RPN2 (26S proteasome regulatory subunit RPN2), Candida albicans

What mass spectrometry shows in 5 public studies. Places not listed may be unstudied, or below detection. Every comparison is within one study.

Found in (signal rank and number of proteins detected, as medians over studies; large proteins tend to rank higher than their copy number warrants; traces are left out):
- cultured cells	no. 260 of 3600 (3 studies, 230 to 330)
- bone marrow-derived macrophages (Mus musculus with Candida albicans)	no. 1900 of 9300 (1 study)

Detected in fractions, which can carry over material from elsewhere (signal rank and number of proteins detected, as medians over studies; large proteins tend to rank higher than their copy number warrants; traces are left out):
- cultured cells, mitochondria	no. 530 of 2000 (1 study)

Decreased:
- Candida albicans SC5314 cells | Lee medium vs YNB minimal medium | 2.7x (n=4)